# Chga Chromogranin-A, Mus musculus

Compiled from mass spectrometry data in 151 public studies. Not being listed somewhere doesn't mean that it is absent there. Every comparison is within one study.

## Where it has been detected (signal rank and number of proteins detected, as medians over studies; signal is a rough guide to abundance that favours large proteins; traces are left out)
- pancreatic islets; #18 of 4100 (8 studies, middle half 9 to 35)
- pancreatic beta cells; #18 of 2700 (2 studies, 7 to 29)
- cerebrospinal fluid; #26 of 900 (8 studies, middle half 22 to 30)
- MIN6 cells; #70 of 5600 (2 studies, 48 to 91)
- intestinal crypts; #330 of 4100 (1 study)
- Paneth cells; #480 of 4600 (1 study)
- Paneth cells (Mus musculus with Salmonella enterica); #620 of 4600 (1 study)
- proximal colon; #700 of 5900 (1 study)
- neuroblastoma tumor; #930 of 8200 (2 studies, 920 to 950)
- colon epithelium (Mus musculus with Citrobacter rodentium); #840 of 6300 (1 study)
- ascites; #430 of 1500 (2 studies, 350 to 500)
- blood serum; #390 of 950 (2 studies, 280 to 510)
- efferent mesenteric lymph; #240 of 350 (1 study)
- distal colon; #1100 of 6000 (1 study)
- colon enterocytes; #570 of 1500 (1 study)
- amniotic fluid; #360 of 530 (1 study)
- large intestine; #1400 of 7300 (1 study)
- pancreas; #1400 of 7000 (3 studies, 9 to 3400)
- blood plasma; #550 of 840 (7 studies, 220 to 800)
- colon; #1400 of 4800 (7 studies, 920 to 3800)
- cortex; #1700 of 6700 (1 study)
- intestine; #1900 of 7600 (3 studies, 760 to 2300)
- colon epithelial cells; #1700 of 5800 (4 studies, 610 to 2700)
- stomach; #2000 of 7700 (3 studies, 1400 to 3500)
- colon secretory progenitor cells; #780 of 1100 (1 study)
- nucleus accumbens; #1800 of 5400 (1 study)
- olfactory bulb; #1500 of 3600 (3 studies, 970 to 1500)
- thalamus; #2300 of 8800 (1 study)
- lung tumor; #1700 of 4400 (1 study)
- ileum; #2000 of 6100 (1 study)
- intestinal epithelial cells; #2200 of 7300 (1 study)
- colon absorptive progenitor cells; #1100 of 1600 (1 study)
- forebrain; #2400 of 7600 (1 study)
- hypothalamus; #2100 of 6200 (6 studies, 22 to 2600)
- circle of Willis; #1700 of 4000 (1 study)
- cecum; #1800 of 4200 (1 study)
- small intestine; #2200 of 6000 (2 studies, 1600 to 2900)
- femur; #1800 of 3700 (2 studies, 250 to 3300)
- urine; #1300 of 2000 (1 study)
- midbrain; #2200 of 5100 (1 study)
- cultured hippocampal neurons; #2200 of 4400 (1 study)
- Neuro-2a cells; #2800 of 6900 (3 studies, 1100 to 2900)
- ventral tegmental area; #2000 of 3200 (1 study)
- jejunum; #2900 of 6700 (2 studies, 1700 to 4100)
- brain; #2800 of 6000 (23 studies, middle half 2400 to 3700)
- small intestine epithelium; #2300 of 4200 (2 studies, 1400 to 3300)
- cerebral cortex; #3100 of 6700 (6 studies, 1700 to 4800)
- muscle; #2300 of 3500 (1 study)
- striatum; #3100 of 6100 (6 studies, 2500 to 4800)
- calvaria; #2700 of 4600 (1 study)
- spinal cord; #3000 of 5300 (2 studies, 2300 to 3700)
- prefrontal cortex; #3200 of 5600 (4 studies, 2600 to 4200)
- cerebellum; #3400 of 6000 (4 studies, 22 to 4400)
- cortical neurons; #4000 of 7700 (2 studies)
- hippocampus; #3300 of 5300 (13 studies, middle half 2800 to 3900)
- corpus callosum; #3100 of 4500 (1 study)
- kidney; #5500 of 11000 (1 study)
- dorsal root ganglion; #5300 of 7900 (3 studies, 2300 to 6000)

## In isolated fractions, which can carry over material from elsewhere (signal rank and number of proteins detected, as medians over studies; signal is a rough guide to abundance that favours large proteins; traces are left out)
- pancreas, peptide fraction (molecular weight cut-off filtrate); #5 of 510 (1 study)
- pancreatic islets, culture medium; #4 of 110 (1 study)
- pancreatic islets, crinosomes; #4 of 40 (1 study)
- brain, peptide fraction (molecular weight cut-off filtrate); #20 of 630 (1 study)
- pancreatic islets, dense core granules; #4 of 24 (1 study)
- MIN6 cells, culture medium; #27 of 1100 (1 study)
- MIN6 cells, extracellular vesicles; #69 of 1100 (1 study)
- blood serum, VLDL; #160 of 960 (1 study)
- pancreas, soluble fraction; #1200 of 4000 (1 study)

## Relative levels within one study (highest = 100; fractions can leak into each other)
- brain 100, liver 22, kidney 22
- large intestine 100, stomach 75, small intestine 75, brain 24
- olfactory bulb 100, tectum 73, septum 48, striatum 47, down to cerebellum 27

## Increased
- corpus callosum of mice | lysolecithin lesion at 7 dpi vs no injection | 1.6x (n=4)
- hippocampus of adult male C57BL/6N mice | pilocarpine-induced status epilepticus vs mock treatment, both 24 h after, diazepam given to both | 1.4x (n=4)
- mini-gut organoids grown from mouse Lgr5+ intestinal stem cells in Matrigel | differentiated enterocyte-like state (Wnt inhibition with IWP-2) vs crypt-like state (Wnt stimulation with CHIR99021) | 5.6x (n=3)
- mini-gut organoids grown in Matrigel from mouse Lgr5+ intestinal stem cells | differentiated (Wnt inhibition, IWP-2) vs crypt-like (Wnt stimulation, CHIR99021) | 5.9x (n=3)
- YFP-high sorted Purkinje neurons of mice | Mfn2 knockout vs control, at 8 weeks | 2.3x (n=3)
- 24 h urine collections from adult LRP2(fl/fl);apoE-Cre mice | proximal tubule megalin deletion vs Cre-negative control, before cardiac arrest and CPR | 16x (n=2)

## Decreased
- cerebrospinal fluid of mice | A30P alpha-synuclein transgenic vs wild type, at 18 months of age | 1.9x (n=6)
- cerebrospinal fluid of mice | 18 months vs 3 months of age, A30P transgenic | 2x (n=6)
- EpCAM+ colonic epithelial cells sorted from distal colon of C57BL/6 mice | C. rodentium-attached vs non-attached cells, wild-type infection at 6 dpi | 2x (n=3)
- small extracellular vesicles secreted by mouse MIN6 beta cells | EVs from cytokine-treated cells vs EVs from untreated cells | 250x (n=3)
- oocyte-like cells (mini-oocytes) induced in culture from mouse embryonic stem cells vs fully grown oocytes collected from ovaries of mice | 8F mini-oocytes (day 21) vs in vivo fully grown oocytes | 2.7x (n=3)
- islets of Langerhans from young adult mice | beta-cell Atg7 knockout vs littermate control | 1.5x (n=3)

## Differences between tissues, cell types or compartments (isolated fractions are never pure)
- Mus musculus | distal vs proximal colon epithelium | 2.2x lower (n=4)
- Mus musculus | kidney vs brain | 4.7x lower (n=2)
- Mus musculus | Lgr5-high cells vs Lgr5-low cells | 1.9x lower (n=12)
- Mus musculus | liver vs brain | 4.6x lower (n=2)

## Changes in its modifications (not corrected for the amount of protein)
- S282 phosphorylation (P26339): hippocampus of adult male C57BL/6N mice | pilocarpine-induced status epilepticus vs mock treatment, both 4 h after, diazepam given to both | 1.6x lower (n=4)
- S414 phosphorylation (P26339): hippocampus of 4-week-old mice | TrkC D240A;D242A knock-in vs wild type | 1.6x lower (n=4)